Title: Immunoglobulin kappa variable 4-1 (IGKV4-1), Homo sapiens [P06312]

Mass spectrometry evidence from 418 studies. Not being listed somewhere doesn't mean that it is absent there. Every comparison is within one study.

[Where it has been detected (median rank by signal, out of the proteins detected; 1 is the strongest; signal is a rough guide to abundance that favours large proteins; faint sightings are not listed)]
* drain fluid | rank 25 of 1500 (1 study)
* surgical drain fluid | rank 38 of 1700 (1 study)
* tear fluid | rank 44 of 2100 (8 studies, middle half 29 to 150)
* aortic valve | rank 100 of 3800 (1 study)
* seroma fluid | rank 26 of 210 (1 study)
* articular cartilage | rank 120 of 3800 (2 studies, 95 to 140)
* blood | rank 59 of 950 (3 studies, 48 to 2300)
* feces | rank 50 of 610 (1 study)
* blood plasma (Homo sapiens with Severe acute respiratory syndrome coronavirus 2) | rank 36 of 290 (1 study)
* thrombus | rank 100 of 2300 (1 study)
* bronchoalveolar lavage fluid (Homo sapiens with Severe acute respiratory syndrome coronavirus 2) | rank 68 of 720 (1 study)
* follicular fluid | rank 64 of 590 (2 studies, 46 to 81)
* femoral artery | rank 160 of 3600 (1 study)
* bronchoalveolar lavage fluid | rank 120 of 1800 (5 studies, 66 to 560)
* blood serum | rank 50 of 320 (35 studies, middle half 36 to 80)
* blood plasma | rank 52 of 320 (70 studies, middle half 36 to 88)
* synovial fluid | rank 53 of 310 (3 studies, 44 to 91)
* stool | rank 59 of 370 (1 study)
* breast milk | rank 71 of 460 (1 study)
* mural thrombus | rank 150 of 1700 (1 study)
* amniotic fluid | rank 160 of 1700 (2 studies, 160 to 170)
* meninges | rank 230 of 3100 (1 study)
* subcutaneous adipose tissue | rank 260 of 3900 (3 studies, 120 to 730)
* outer annulus fibrosus | rank 160 of 1500 (1 study)
* aqueous humor | rank 120 of 740 (6 studies, 55 to 160)
* saliva | rank 120 of 750 (10 studies, middle half 93 to 180)
* urine | rank 130 of 810 (12 studies, middle half 110 to 150)
* gingival crevicular fluid (Homo sapiens with microbial community) | rank 230 of 2500 (1 study)
* carotid atherosclerotic plaque | rank 320 of 4400 (1 study)
* cerebrospinal fluid | rank 130 of 750 (28 studies, middle half 83 to 210)
* vertebral bone marrow | rank 140 of 760 (1 study)
* dermal interstitial fluid | rank 180 of 1300 (1 study)
* nasal secretions | rank 200 of 1400 (1 study)
* myocardium | rank 420 of 6000 (1 study)
* wound fluid | rank 150 of 750 (1 study)
* sputum | rank 180 of 960 (5 studies, 81 to 330)
* ocular surface | rank 250 of 1600 (1 study)
* tumor interstitial fluid | rank 300 of 2200 (1 study)
* liver metastasis | rank 540 of 7000 (1 study)
* vitreous humor | rank 150 of 560 (3 studies, 92 to 220)
* thoracic aorta | rank 560 of 6800 (1 study)
* cerebrospinal fluid (Homo sapiens with Streptococcus pneumoniae) | rank 87 of 160 (1 study)
* gastric tumor stroma | rank 270 of 1500 (1 study)
* exhaled breath condensate | rank 120 of 270 (1 study)
* tear fluid and conjunctival cells | rank 240 of 1100 (1 study)
* olfactory mucosa | rank 440 of 3300 (1 study)
* dental pulp | rank 230 of 870 (1 study)
* bile | rank 360 of 2000 (2 studies, 160 to 560)
* lymph node perfusate | rank 310 of 1500 (1 study)
* abdominal aorta | rank 200 of 600 (1 study)
* sonicate fluid | rank 350 of 1900 (2 studies, 280 to 430)
* adrenal gland | rank 750 of 6900 (2 studies, 740 to 750)
* gingival crevicular fluid | rank 280 of 880 (1 study)
* right atrial appendage | rank 590 of 3900 (1 study)
* rectal cancer | rank 610 of 4000 (1 study)
* colon submucosa/wall | rank 530 of 3000 (1 study)
* anterior lens capsule | rank 750 of 5500 (1 study)
* ovary | rank 480 of 2300 (1 study)
* carotid artery | rank 480 of 2200 (1 study)
* right ventricle myocardium | rank 550 of 2600 (1 study)
* heart | rank 770 of 4200 (3 studies, 690 to 1300)
* skeletal muscle | rank 680 of 3200 (7 studies, 270 to 2700)
* semen | rank 510 of 1800 (1 study)
* saliva (microbial community with Homo sapiens) | rank 420 of 1100 (1 study)
* skin | rank 620 of 2400 (12 studies, middle half 380 to 1100)
* uterine fluid | rank 640 of 2400 (1 study)
* head and neck squamous cell carcinoma tumor | rank 1300 of 9200 (1 study)
* trigeminal ganglion | rank 630 of 2300 (1 study)
* urinary bladder | rank 900 of 4600 (1 study)
* temporal artery | rank 870 of 4200 (1 study)
* skull | rank 910 of 4200 (2 studies, 69 to 1800)
* gut microbiome (microbial community with Homo sapiens) | rank 430 of 790 (1 study)
* upper respiratory tract swabs (Homo sapiens with Severe acute respiratory syndrome coronavirus 2) | rank 530 of 1200 (1 study)
* infrarenal aorta | rank 740 of 2300 (1 study)
* lymph node | rank 690 of 2000 (1 study)
* medulloblastoma tumor | rank 1400 of 8300 (1 study)
* coronary artery | rank 460 of 880 (1 study)
* metastatic pancreatic ductal adenocarcinoma tumor | rank 1400 of 7000 (1 study)
* breast | rank 640 of 1500 (4 studies, 420 to 1000)
* heart left ventricle | rank 1200 of 5600 (2 studies, 1100 to 1400)
* red blood cells | rank 520 of 930 (1 study)
* left ventricle | rank 1300 of 6200 (3 studies, 490 to 2600)
* type 1 skeletal muscle fibers | rank 750 of 1900 (1 study)
* ovarian tumor | rank 1500 of 7300 (3 studies, 570 to 2600)
* mitral valve | rank 950 of 3000 (1 study)
* lung tumor | rank 1200 of 4700 (5 studies, 440 to 2900)
* glioblastoma | rank 1200 of 4300 (2 studies, 1000 to 1300)
* inner limiting membrane | rank 460 of 670 (1 study)
* colon | rank 1200 of 4800 (3 studies, 240 to 2800)
* gastric tumor tissue immune cells | rank 740 of 1600 (1 study)
* pancreatic tumor | rank 1300 of 5100 (4 studies, 510 to 2000)
* inner annulus fibrosus | rank 590 of 970 (1 study)
* occipital artery | rank 1300 of 4200 (1 study)
* medulloblastoma | rank 1700 of 7700 (2 studies, 1400 to 2100)
* visceral adipose tissue | rank 960 of 2400 (2 studies, 760 to 1200)
* thyroid gland | rank 1300 of 4100 (2 studies, 490 to 2000)
* type 2 skeletal muscle fibers | rank 880 of 1900 (1 study)
* thyroid | rank 880 of 1900 (1 study)
* colorectal tumor | rank 1300 of 4000 (5 studies, 270 to 2000)
* skeletal muscle fibers | rank 970 of 1800 (3 studies, 490 to 1400)
* colon goblet cells | rank 1900 of 6800 (1 study)
* skull bone marrow | rank 1500 of 4300 (1 study)
* left ventricle myocardium | rank 1200 of 2700 (2 studies, 790 to 1700)
* gastric tumor tissue | rank 930 of 1500 (1 study)
* bile duct | rank 1600 of 4600 (1 study)
* breast tumor | rank 1700 of 4800 (2 studies, 1500 to 2000)
* feces (microbial community with Homo sapiens) | rank 1000 of 1600 (2 studies, 120 to 1900)
* melanoma | rank 2000 of 6100 (2 studies, 1000 to 3000)
* oral squamous cell carcinoma | rank 1800 of 4600 (1 study)
* kidney | rank 1400 of 3000 (3 studies, 780 to 1800)
* lung | rank 1500 of 3100 (7 studies, 650 to 2500)
* pelvis | rank 2100 of 5400 (1 study)
* intermediate monocytes | rank 1800 of 4100 (1 study)
* seminal vesicle | rank 1200 of 1800 (1 study)
* soleus muscle | rank 1700 of 3600 (1 study)
* vertebra | rank 2200 of 5700 (1 study)
* colon mucosa | rank 1800 of 3600 (2 studies, 1600 to 2000)
* esophagus | rank 2300 of 5800 (3 studies, 1700 to 3200)
* pelvis bone marrow | rank 2300 of 5500 (1 study)
* paraganglioma | rank 1800 of 3500 (1 study)
* interventricular septum | rank 2300 of 5400 (1 study)
* intestine | rank 1500 of 2200 (1 study)
* pancreatic neuroendocrine neoplasm | rank 2700 of 7000 (1 study)
* vertebra bone marrow | rank 2400 of 5400 (1 study)
* anus | rank 1700 of 2600 (1 study)
* liver | rank 2400 of 4800 (15 studies, middle half 2000 to 2500)
* white matter | rank 2000 of 3600 (1 study)
* fibroblastic foci | rank 1800 of 2700 (1 study)
* tumor | rank 2800 of 6200 (1 study)
* spleen | rank 2000 of 3200 (1 study)
* pancreas | rank 2900 of 6400 (2 studies, 1500 to 4300)
* kidney cortex | rank 2900 of 6200 (1 study)
* pancreatic stroma | rank 2800 of 5300 (1 study)
* high-grade glioma | rank 2600 of 4600 (1 study)
* ovarian carcinoma | rank 2700 of 4400 (1 study)
* exocrine pancreas | rank 3400 of 6700 (1 study)
* cerebral cortex | rank 3200 of 6200 (2 studies, 3200 to 3300)
* pleura | rank 3100 of 5500 (1 study)
* naive T cells | rank 3300 of 5400 (1 study)
* craniopharyngioma | rank 3600 of 5300 (1 study)
* kidney tubulointerstitium | rank 4200 of 6800 (1 study)
* jejunal mucosa | rank 4200 of 6400 (1 study)
* prefrontal cortex | rank 5500 of 8500 (1 study)

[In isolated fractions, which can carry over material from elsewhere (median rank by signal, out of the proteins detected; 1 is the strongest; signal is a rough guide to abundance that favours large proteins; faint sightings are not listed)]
* ascites, soluble fraction | rank 30 of 380 (1 study)
* urine, light chain extract | rank 25 of 160 (1 study)
* blood plasma, extracellular vesicles | rank 56 of 820 (12 studies, middle half 33 to 130)
* kidney machine perfusate, depleted of abundant proteins | rank 65 of 600 (1 study)
* urine, extracellular vesicles | rank 130 of 1600 (6 studies, 20 to 440)
* amniotic fluid, extracellular vesicles | rank 200 of 3400 (2 studies, 81 to 320)
* blood serum, extracellular vesicles | rank 89 of 580 (2 studies, 85 to 93)
* ascites, extracellular vesicles | rank 170 of 1600 (2 studies, 100 to 230)
* blood plasma, perchloric acid-soluble fraction | rank 110 of 660 (1 study)
* bone marrow, extracellular vesicles | rank 140 of 950 (1 study)
* blood serum, extracellular vesicles (Homo sapiens with Mycobacterium tuberculosis) | rank 89 of 390 (1 study)
* cerebrospinal fluid, extracellular vesicles | rank 180 of 1300 (1 study)
* blood plasma, depleted of abundant proteins | rank 170 of 970 (12 studies, middle half 89 to 250)
* blood serum, depleted of abundant proteins | rank 160 of 660 (4 studies, 28 to 200)
* lung, soluble fraction | rank 310 of 2300 (1 study)
* wastewater, soluble fraction (Homo sapiens with Sus scrofa with Gallus gallus with Bos taurus with Rattus norvegicus with Mus musculus) | rank 160 of 620 (1 study)
* saliva, extracellular vesicles | rank 200 of 900 (2 studies, 96 to 300)
* platelets, secretome | rank 370 of 1900 (1 study)
* cerebrospinal fluid, bead-enriched fraction | rank 350 of 1500 (1 study)
* lung, extracellular vesicles | rank 410 of 1800 (1 study)
* lung, insoluble fraction | rank 400 of 1400 (1 study)
* angular gyrus, sarkosyl-insoluble fraction | rank 700 of 4000 (1 study)
* aorta, whole extract | rank 500 of 2000 (1 study)
* aorta, heparin cation exchange peak | rank 530 of 1900 (1 study)
* breast adipose tissue, extracellular vesicles | rank 650 of 2300 (1 study)

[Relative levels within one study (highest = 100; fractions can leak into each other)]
* white adipose tissue 100, stromal vascular fraction 15
* fractions of blood plasma: extracellular vesicles 100, whole 76, depleted of abundant proteins 3
* gastric tumor stroma 100, gastric tumor tissue immune cells 31, gastric tumor tissue 21

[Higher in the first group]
* severe calcific aortic stenosis vs non-stenotic controls, in aortic valve tissue from human patients: 2.3x (n=9)
* biliary atresia vs healthy controls, in blood plasma of infants: 1.6x (n=9)
* rare dermatological genetic disease patients vs control patients, in blood plasma from adult human patients with a rare dermatological genetic disease vs blood plasma from adult human control patients: 1.9x (n=5)
* inflamed Crohn's disease vs non-IBD control, in colon mucosa from surgical resections of humans: 3x (n=8)
* toxic epidermal necrolysis vs healthy skin, in pan-cytokeratin-positive keratinocytes laser-microdissected from FFPE skin biopsies of people: 5x (n=5)
* non-peripartum cardiomyopathy vs healthy donors, in left ventricular myocardium of adult women: 2.3x (n=4)
* lymphocyte-rich hepatocellular carcinoma vs adjacent normal tissue, in formalin-fixed paraffin-embedded liver tissue from patients with hepatocellular carcinoma: 1.7x (n=13)
* primary ciliary dyskinesia vs cystic fibrosis before therapy, in sputum of adults and adolescents: 2.1x (n=29)
* CKD stage 3 vs healthy controls, in urine of adult people: 2.7x (n=6)
* CKD stage 5 vs healthy controls, in urine of adult people: 2.6x (n=6)
* CKD stage 5 vs CKD stage 1, in urine of adult people: 1.6x (n=9)
* recipients 4 weeks after transplantation vs donors before transplantation, in urine of people in living kidney transplantation: 1.8x (n=23)
* reconditioning with whole blood vs decellularized, in tissue-engineered human veins: 10x (n=15)

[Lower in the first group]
* adrenocortical tumour vs normal adrenal tissue, in adrenal gland tissue from children: 1.9x (n=32)
* activated platelet-rich plasma vs platelet-poor plasma, in blood plasma fractions of elderly patients after depletion of abundant proteins: 1.5x (n=32)
* 7 days storage vs immediate processing, citrate tube, in large extracellular vesicles isolated from blood plasma of healthy adults: 19x (n=3)
* 4 months after COVID-19 vs acute phase, in serum from human adults depleted of abundant proteins: 1.7x (n=16)
* multiple myeloma vs healthy control, in human blood serum: 2.5x (n=5)
* primary colorectal carcinoma vs normal adjacent mucosa, in colon tissue of patients with metastatic colorectal cancer: 4.3x (n=4)
* colorectal cancer tumor vs adjacent normal tissue, in colon tissue from colorectal cancer patients: 2x (n=45)
* colorectal adenocarcinoma vs matched benign colonic mucosa, in colorectal adenocarcinoma tissue of colorectal cancer patients vs colonic mucosa of colorectal cancer patients: 1.8x (n=15)
* abrocitinib 4 weeks vs before treatment, lesional skin, in skin tape strips from adults with moderate-to-severe atopic dermatitis, abrocitinib arm: 2.3x (n=11)

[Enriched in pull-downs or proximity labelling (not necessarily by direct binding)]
* streptolysin O pull-down vs GFP pull-down, in pooled human plasma affinity-enriched on Strep-Tactin resin with a tagged bait: 2.2x (n=3, technical repeats)
* streptolysin O pull-down vs GFP pull-down, 50% plasma, in pooled human plasma affinity-enriched on Strep-Tactin resin with a tagged bait: 3x (n=3, technical repeats)
* streptolysin O pull-down vs GFP pull-down, undiluted plasma, in pooled human plasma affinity-enriched on Strep-Tactin resin with a tagged bait: 3x (n=3, technical repeats)
* streptolysin O pull-down vs GFP alone, undiluted plasma, in Strep-Tactin pull-downs from pooled human blood plasma: 4.1x (n=3, technical repeats)
* C5a peptidase pull-down vs GFP alone, undiluted plasma, in Strep-Tactin pull-downs from pooled human blood plasma: 23x (n=3, technical repeats)
* C5a peptidase pull-down vs GFP alone, plasma diluted to 50%, in Strep-Tactin pull-downs from pooled human blood plasma: 16x (n=3, technical repeats)
* C5a peptidase pull-down vs GFP alone, in Strep-Tactin pull-downs from pooled human saliva: 2.1x (n=3, technical repeats)

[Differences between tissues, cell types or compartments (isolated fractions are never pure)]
* EV-rich SEC fraction vs bulk protein SEC fraction, in Homo sapiens ascites: 7.2x lower (n=12)
* extracellular vesicles vs neat plasma, in Homo sapiens blood plasma: 10x higher (n=2, technical repeats)
* immune-enriched vs tumor-enriched cellular neighborhood, in archival FFPE triple-negative breast cancer tissue, laser-microdissected cellular neighborhoods: 7.1x higher (n=4)
* tumor cell regions vs cancer-associated fibroblast regions, in Homo sapiens: 4.7x lower (n=3)
* stroma vs tumor epithelium, in Homo sapiens: 6.9x higher (n=15)
* red blood cells vs dermal interstitial fluid, in Homo sapiens: 48x lower (n=5)
* type II vs type I fibers, before training, in Homo sapiens skeletal muscle: 1.7x lower (n=12)
* whole adipose tissue vs stromal vascular fraction, in Homo sapiens: 5.7x higher (n=7)